**Homo sapiens Tubb5, Tubulin beta-5 chain**

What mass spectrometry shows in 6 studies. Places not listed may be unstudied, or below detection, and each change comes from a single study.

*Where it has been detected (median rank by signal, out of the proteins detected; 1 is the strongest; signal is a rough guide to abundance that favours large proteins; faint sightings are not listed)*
- jejunal enteroids — no. 46 of 6700 (1 study)
- bone marrow — no. 43 of 1900 (1 study)
- jejunal mucosa — no. 160 of 6400 (1 study)
- jejunal enterocytes — no. 470 of 6200 (1 study)

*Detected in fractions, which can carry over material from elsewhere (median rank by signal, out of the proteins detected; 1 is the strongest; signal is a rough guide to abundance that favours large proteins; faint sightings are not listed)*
- A3.01 cells, extracellular vesicles — no. 13 of 770 (1 study)
- glioblastoma cells, culture medium — no. 51 of 2300 (1 study)
- MEG-01 cells, secretome — no. 130 of 2300 (1 study)
- RL95-2 cells, extracellular vesicles — no. 140 of 1400 (1 study)
- platelets, secretome — no. 230 of 1900 (1 study)

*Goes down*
- apical-out suspension culture vs Matrigel culture, both in differentiation medium for 6 days — human jejunal enteroids derived from adult stem cells — 2.2× (n=4)